**PF3D7_1120500 (tRNA nucleotidyltransferase, putative), Plasmodium falciparum**

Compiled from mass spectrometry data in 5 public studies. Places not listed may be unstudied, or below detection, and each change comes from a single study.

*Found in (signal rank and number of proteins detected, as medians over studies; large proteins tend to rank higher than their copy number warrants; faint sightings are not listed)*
- asexual blood stage (Plasmodium falciparum with Homo sapiens) — rank 860 of 5900 (1 study)
- cultured cells — rank 1100 of 3800 (2 studies, 1000 to 1200)
- stage V gametocytes — rank 1200 of 2300 (1 study)
- cultured cells (Plasmodium falciparum with Homo sapiens) — rank 1400 of 2500 (1 study)
- gametocytes — rank 2700 of 4300 (1 study)